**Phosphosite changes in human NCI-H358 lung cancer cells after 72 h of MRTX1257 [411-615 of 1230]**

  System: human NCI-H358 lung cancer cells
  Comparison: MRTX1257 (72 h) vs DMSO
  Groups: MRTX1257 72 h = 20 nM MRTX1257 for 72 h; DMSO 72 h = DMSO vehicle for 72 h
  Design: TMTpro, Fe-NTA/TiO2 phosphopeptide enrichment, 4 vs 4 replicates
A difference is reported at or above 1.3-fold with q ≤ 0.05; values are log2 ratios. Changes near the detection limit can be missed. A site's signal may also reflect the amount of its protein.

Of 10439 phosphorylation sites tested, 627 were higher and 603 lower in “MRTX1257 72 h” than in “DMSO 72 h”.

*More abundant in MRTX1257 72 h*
  USP6NL S576 [Q92738] — +0.8, 4/4 agree, q=0.003
  GPRC5A T306 [Q8NFJ5] — +0.8, 4/4 agree, q=0.02
  TSC2 S1341 [P49815] — +0.8, 4/4 agree, q=0.03
  PHC1 S664 [P78364] — +0.8, 4/4 agree, q=0.004
  ATAD2 T1152 [Q6PL18] — +0.8, 4/4 agree, q=0.04
  PPP1R13L S282 [Q8WUF5] — +0.8, 4/4 agree, q=0.04
  MAF1 S75 [Q9H063] — +0.8, 4/4 agree, q=0.004
  PLEKHA7 S612 [Q6IQ23] — +0.8, 4/4 agree, q=0.006
  NCOA2 S699 [Q15596] — +0.8, 4/4 agree, q=0.01
  LMNB1 S23 [P20700] — +0.8, 4/4 agree, q=0.03
  USP6NL S396 [Q92738] — +0.8, 4/4 agree, q=0.02
  SCEL S475 [O95171] — +0.8, 4/4 agree, q=0.009
  SEC16A S331 [O15027] — +0.8, 4/4 agree, q=0.04
  LRATD1 S67 [Q96KN4] — +0.8, 4/4 agree, q=0.007
  SCEL S10 [O95171] — +0.8, 4/4 agree, q=0.03
  THNSL2 S483 [Q86YJ6] — +0.8, 4/4 agree, q=0.03
  RAB11FIP1 S501 [Q6WKZ4] — +0.8, 4/4 agree, q=0.008
  PPP1R14C S33 [Q8TAE6] — +0.8, 4/4 agree, q=0.05
  RALGAPA2 S821 [Q2PPJ7] — +0.8, 4/4 agree, q=0.02
  PEAK1 S1217 [Q9H792] — +0.8, 4/4 agree, q=0.009
  MTFR1L S103 [Q9H019] — +0.8, 4/4 agree, q=0.01
  TRIM16 S38 [O95361] — +0.8, 4/4 agree, q=0.01
  CDC42EP3 S91 [Q9UKI2] — +0.8, 4/4 agree, q=0.006
  LMO7 S1421 [Q8WWI1] — +0.8, 4/4 agree, q=0.02
  DAB2IP S722 [Q5VWQ8] — +0.8, 4/4 agree, q=0.02
  OSBPL7 S272 [Q9BZF2] — +0.8, 4/4 agree, q=0.005
  PPP1R13L S102 [Q8WUF5] — +0.8, 4/4 agree, q=0.01
  LMO7 S960 [Q8WWI1] — +0.7, 4/4 agree, q=0.01
  PEAK1 S281 [Q9H792] — +0.7, 4/4 agree, q=0.005
  SRRM2 S1552 [Q9UQ35] — +0.7, 4/4 agree, q=0.02
  PHC3 S272 [Q8NDX5] — +0.7, 4/4 agree, q=0.005
  FOXA1 S331 [P55317] — +0.7, 4/4 agree, q=0.003
  ZNF608 S627 [Q9ULD9] — +0.7, 4/4 agree, q=0.005
  CLSPN S225 [Q9HAW4] — +0.7, 4/4 agree, q=0.03
  UNG T60 [P13051] — +0.7, 4/4 agree, q=0.04
  ZNF608 S1453 [Q9ULD9] — +0.7, 4/4 agree, q=0.007
  ARHGEF19 S336 [Q8IW93] — +0.7, 4/4 agree, q=0.004
  TFDP2 S24 [Q14188] — +0.7, 4/4 agree, q=0.01
  SCEL S91 [O95171] — +0.7, 4/4 agree, q=0.02
  ZNF367 S310 [Q7RTV3] — +0.7, 4/4 agree, q=0.007
  FKBP15 S1161 [Q5T1M5] — +0.7, 4/4 agree, q=0.03
  ARHGAP39 S407 [Q9C0H5] — +0.7, 4/4 agree, q=0.02
  MTFR1L S238 [Q9H019] — +0.7, 4/4 agree, q=0.006
  WIZ S996 [O95785] — +0.7, 4/4 agree, q=0.02
  PLEKHA7 T1023 [Q6IQ23] — +0.7, 4/4 agree, q=0.02
  PRRT3 S815 [Q5FWE3] — +0.7, 4/4 agree, q=0.03
  TMEM44 S472 [Q2T9K0] — +0.7, 4/4 agree, q=0.03
  ATAD2 S327 [Q6PL18] — +0.7, 4/4 agree, q=0.03
  RBL2 T661 [Q08999] — +0.7, 4/4 agree, q=0.02
  MEX3D S505 [Q86XN8] — +0.7, 4/4 agree, q=0.004
  MAP4 S636 [P27816] — +0.7, 4/4 agree, q=0.02
  PLEKHG1 S892 [Q9ULL1] — +0.7, 4/4 agree, q=0.03
  KIAA1217 S361 [Q5T5P2] — +0.7, 4/4 agree, q=0.006
  GRAMD2B S44 [Q96HH9] — +0.7, 4/4 agree, q=0.01
  RALGPS1 S292 [Q5JS13] — +0.7, 4/4 agree, q=0.01
  SARG S560 [Q9BW04] — +0.7, 4/4 agree, q=0.005
  SRRM1 S530 [Q8IYB3] — +0.7, 4/4 agree, q=0.04
  PATJ S1661 [Q8NI35] — +0.7, 4/4 agree, q=0.01
  APBA1 S367 [Q02410] — +0.7, 4/4 agree, q=0.02
  EPB41L1 T686 [Q9H4G0] — +0.7, 4/4 agree, q=0.006
  TRIM2 S443 [Q9C040] — +0.7, 4/4 agree, q=0.03
  SRRM2 S1601 [Q9UQ35] — +0.7, 4/4 agree, q=0.01
  MYLK S911 [Q15746] — +0.7, 4/4 agree, q=0.03
  MXRA7 Y143 [P84157] — +0.7, 4/4 agree, q=0.03
  CDC42EP3 T90 [Q9UKI2] — +0.7, 4/4 agree, q=0.04
  SRRM2 S455 [Q9UQ35] — +0.7, 4/4 agree, q=0.02
  CASZ1 S57 [Q86V15] — +0.7, 4/4 agree, q=0.04
  PRP4K S294 [Q13523] — +0.7, 4/4 agree, q=0.003
  NEBL S953 [O76041] — +0.7, 4/4 agree, q=0.02
  DAB2IP S978 [Q5VWQ8] — +0.7, 4/4 agree, q=0.005
  ARHGAP29 S1029 [Q52LW3] — +0.7, 4/4 agree, q=0.02
  WEE1 S139 [P30291] — +0.7, 4/4 agree, q=0.02
  ZSWIM8 S567 [A7E2V4] — +0.7, 4/4 agree, q=0.008
  SCEL S389 [O95171] — +0.7, 4/4 agree, q=0.04
  CLSPN Y843 [Q9HAW4] — +0.7, 4/4 agree, q=0.02
  EPB41L1 S546 [Q9H4G0] — +0.7, 4/4 agree, q=0.004
  LMO7 S704 [Q8WWI1] — +0.7, 4/4 agree, q=0.004
  CAST S133 [P20810] — +0.7, 4/4 agree, q=0.02
  FRMD8 S408 [Q9BZ67] — +0.7, 4/4 agree, q=0.03
  RAB11FIP1 S500 [Q6WKZ4] — +0.7, 4/4 agree, q=0.02
  PRRC2C T2673 [Q9Y520] — +0.7, 4/4 agree, q=0.002
  DCLK1 S337 [O15075] — +0.7, 4/4 agree, q=0.01
  SHROOM2 S764 [Q13796] — +0.7, 4/4 agree, q=0.04
  LMO7 S988 [Q8WWI1] — +0.7, 4/4 agree, q=0.01
  TNS3 S1149 [Q68CZ2] — +0.7, 4/4 agree, q=0.01
  CTTNBP2NL S549 [Q9P2B4] — +0.7, 4/4 agree, q=0.02
  CCDC149 S414 [Q6ZUS6] — +0.7, 4/4 agree, q=0.03
  PLEKHA7 S867 [Q6IQ23] — +0.7, 4/4 agree, q=0.004
  SOWAHB S166 [A6NEL2] — +0.7, 4/4 agree, q=0.04
  PRP4K S292 [Q13523] — +0.7, 4/4 agree, q=0.02
  SHROOM3 S285 [Q8TF72] — +0.7, 4/4 agree, q=0.01
  TSGA10 S13 [Q9BZW7] — +0.7, 4/4 agree, q=0.02
  RABGAP1 S491 [Q9Y3P9] — +0.7, 4/4 agree, q=0.02
  ZBTB5 S234 [O15062] — +0.7, 4/4 agree, q=0.02
  MLLT3 S483 [P42568] — +0.7, 4/4 agree, q=0.02
  ABLIM1 S367 [O14639] — +0.7, 4/4 agree, q=0.01
  FKBP15 S1162 [Q5T1M5] — +0.7, 4/4 agree, q=0.03
  RBL2 S400 [Q08999] — +0.7, 4/4 agree, q=0.01
  FRY S1940 [Q5TBA9] — +0.7, 4/4 agree, q=0.03
  SHROOM3 S1497 [Q8TF72] — +0.7, 4/4 agree, q=0.01
  PPP1R13L T105 [Q8WUF5] — +0.7, 4/4 agree, q=0.002
  WEE1 S150 [P30291] — +0.7, 4/4 agree, q=0.04
  USP6NL S595 [Q92738] — +0.7, 4/4 agree, q=0.02

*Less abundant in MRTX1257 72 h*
  ZC3H8 S165 [Q8N5P1] — -0.7, 4/4 agree, q=0.004
  TRAPPC12 S182 [Q8WVT3] — -0.7, 4/4 agree, q=0.01
  ING5 S148 [Q8WYH8] — -0.7, 4/4 agree, q=0.03
  SLC1A5 S493 [Q15758] — -0.7, 4/4 agree, q=0.04
  CHAF1B S538 [Q13112] — -0.7, 4/4 agree, q=0.02
  STK10 S450 [O94804] — -0.7, 4/4 agree, q=0.01
  MAP1B T1067 [P46821] — -0.7, 4/4 agree, q=0.03
  UIMC1 S101 [Q96RL1] — -0.7, 4/4 agree, q=0.006
  PDCD2L S20 [Q9BRP1] — -0.7, 4/4 agree, q=0.02
  PEX14 S44 [O75381] — -0.7, 4/4 agree, q=0.02
  EIF5B S1168 [O60841] — -0.7, 4/4 agree, q=0.01
  U2SURP S485 [O15042] — -0.7, 4/4 agree, q=0.004
  ACSL3 S683 [O95573] — -0.7, 4/4 agree, q=0.006
  SRPK1 S51 [Q96SB4] — -0.7, 4/4 agree, q=0.003
  ABLIM3 S282 [O94929] — -0.7, 4/4 agree, q=0.03
  EPPK1 S2508 [P58107] — -0.7, 4/4 agree, q=0.01
  R3HDM2 S364 [Q9Y2K5] — -0.7, 4/4 agree, q=0.04
  BCL3 S382 [P20749] — -0.7, 4/4 agree, q=0.02
  MAP4K4 S635 [O95819] — -0.7, 4/4 agree, q=0.03
  CCP110 S170 [O43303] — -0.7, 4/4 agree, q=0.009
  RTEL1 S806 [Q9NZ71] — -0.7, 4/4 agree, q=0.04
  GIGYF2 S160 [Q6Y7W6] — -0.7, 4/4 agree, q=0.03
  FRYL S889 [O94915] — -0.7, 4/4 agree, q=0.007
  NCAPH T49 [Q15003] — -0.7, 4/4 agree, q=0.04
  ZC3HAV1 S275 [Q7Z2W4] — -0.7, 4/4 agree, q=0.007
  PCM1 S960 [Q15154] — -0.7, 4/4 agree, q=0.007
  SRGAP2 S994 [O75044] — -0.7, 4/4 agree, q=0.009
  N4BP1 S150 [O75113] — -0.7, 4/4 agree, q=0.02
  MARCKS S118 [P29966] — -0.7, 4/4 agree, q=0.02
  UIMC1 S140 [Q96RL1] — -0.7, 4/4 agree, q=0.02
  GPATCH4 S220 [Q5T3I0] — -0.7, 4/4 agree, q=0.04
  PPP1R18 S145 [Q6NYC8] — -0.7, 4/4 agree, q=0.003
  BRCA1 S1524 [P38398] — -0.7, 4/4 agree, q=0.004
  AFAP1 S264 [Q8N556] — -0.7, 4/4 agree, q=0.03
  SKA3 S155 [Q8IX90] — -0.7, 4/4 agree, q=0.006
  OIP5 S48 [O43482] — -0.7, 4/4 agree, q=0.04
  GAPDH S83 [P04406] — -0.7, 4/4 agree, q=0.01
  PALM2AKAP2 S624 [Q9Y2D5] — -0.7, 4/4 agree, q=0.006
  FEZ2 S208 [Q9UHY8] — -0.7, 4/4 agree, q=0.01
  FMNL1 S184 [O95466] — -0.7, 4/4 agree, q=0.004
  LARP1 S849 [Q6PKG0] — -0.7, 4/4 agree, q=0.005
  SMARCAD1 S152 [Q9H4L7] — -0.7, 4/4 agree, q=0.01
  ARHGEF2 S122 [Q92974] — -0.7, 4/4 agree, q=0.008
  INF2 S372 [Q27J81] — -0.7, 4/4 agree, q=0.005
  EIF4B S504 [P23588] — -0.7, 4/4 agree, q=0.01
  UBR4 S178 [Q5T4S7] — -0.7, 4/4 agree, q=0.004
  NECTIN1 S435 [Q15223] — -0.7, 4/4 agree, q=0.03
  EIF5B S107 [O60841] — -0.7, 4/4 agree, q=0.02
  LARP1 T376 [Q6PKG0] — -0.7, 4/4 agree, q=0.008
  CD276 S525 [Q5ZPR3] — -0.7, 4/4 agree, q=0.04
  KIAA1671 S404 [Q9BY89] — -0.7, 4/4 agree, q=0.006
  CLGN S594 [O14967] — -0.7, 4/4 agree, q=0.02
  CEP131 S114 [Q9UPN4] — -0.7, 4/4 agree, q=0.02
  PCM1 S1435 [Q15154] — -0.7, 4/4 agree, q=0.02
  HDLBP S944 [Q00341] — -0.7, 4/4 agree, q=0.01
  MDH1 S333 [P40925] — -0.7, 4/4 agree, q=0.05
  FTSJ1 S271 [Q9UET6] — -0.7, 4/4 agree, q=0.01
  NCOA3 S857 [Q9Y6Q9] — -0.7, 4/4 agree, q=0.01
  RGS14 S203 [O43566] — -0.7, 4/4 agree, q=0.006
  ATXN2L S449 [Q8WWM7] — -0.7, 4/4 agree, q=0.02
  CTPS1 S562 [P17812] — -0.6, 4/4 agree, q=0.005
  TNKS1BP1 S836 [Q9C0C2] — -0.6, 4/4 agree, q=0.03
  LARP1 S143 [Q6PKG0] — -0.6, 4/4 agree, q=0.003
  ERRFI1 S251 [Q9UJM3] — -0.6, 4/4 agree, q=0.004
  KIAA1671 S508 [Q9BY89] — -0.6, 4/4 agree, q=0.02
  MAP1B S1915 [P46821] — -0.6, 4/4 agree, q=0.003
  SHCBP1 S44 [Q8NEM2] — -0.6, 4/4 agree, q=0.02
  BRD1 S128 [O95696] — -0.6, 4/4 agree, q=0.01
  YTHDC2 S1202 [Q9H6S0] — -0.6, 4/4 agree, q=0.01
  PTPN12 S332 [Q05209] — -0.6, 4/4 agree, q=0.01
  PEX14 S282 [O75381] — -0.6, 4/4 agree, q=0.01
  ITCH S221 [Q96J02] — -0.6, 4/4 agree, q=0.02
  EIF4EBP1 S101 [Q13541] — -0.6, 4/4 agree, q=0.02
  AHNAK2 S4419 [Q8IVF2] — -0.6, 4/4 agree, q=0.02
  JCAD S757 [Q9P266] — -0.6, 4/4 agree, q=0.02
  NCBP1 S7 [Q09161] — -0.6, 4/4 agree, q=0.02
  SLCO4A1 S40 [Q96BD0] — -0.6, 4/4 agree, q=0.01
  MAP4K4 S631 [O95819] — -0.6, 4/4 agree, q=0.02
  GRK2 S670 [P25098] — -0.6, 4/4 agree, q=0.009
  ARHGEF2 S932 [Q92974] — -0.6, 4/4 agree, q=0.006
  KLC2 S582 [Q9H0B6] — -0.6, 4/4 agree, q=0.005
  CLIP1 T182 [P30622] — -0.6, 4/4 agree, q=0.008
  PLCH1 S1494 [Q4KWH8] — -0.6, 4/4 agree, q=0.01
  PDE4D S348 [Q08499] — -0.6, 4/4 agree, q=0.04
  PRR14L S437 [Q5THK1] — -0.6, 4/4 agree, q=0.009
  ALDOA T9 [P04075] — -0.6, 4/4 agree, q=0.02
  ZNF217 T648 [O75362] — -0.6, 4/4 agree, q=0.02
  ITFG2 S220 [Q969R8] — -0.6, 4/4 agree, q=0.01
  RABGEF1 S132 [Q9UJ41] — -0.6, 4/4 agree, q=0.04
  IRS2 S391 [Q9Y4H2] — -0.6, 4/4 agree, q=0.007
  DNMT3B S100 [Q9UBC3] — -0.6, 4/4 agree, q=0.02
  CCDC86 S110 [Q9H6F5] — -0.6, 4/4 agree, q=0.02
  CDK12 S32 [Q9NYV4] — -0.6, 4/4 agree, q=0.04
  SLC2A1 T478 [P11166] — -0.6, 4/4 agree, q=0.006
  SRP72 T571 [O76094] — -0.6, 4/4 agree, q=0.02
  UBAP1 S146 [Q9NZ09] — -0.6, 4/4 agree, q=0.004
  TMEM237 S62 [Q96Q45] — -0.6, 4/4 agree, q=0.01
  INAVA S605 [Q3KP66] — -0.6, 4/4 agree, q=0.01
  SIN3A S860 [Q96ST3] — -0.6, 4/4 agree, q=0.008
  TNKS1BP1 T131 [Q9C0C2] — -0.6, 4/4 agree, q=0.02
  STAT1 S532 [P42224] — -0.6, 4/4 agree, q=0.03
  IRS2 S365 [Q9Y4H2] — -0.6, 4/4 agree, q=0.02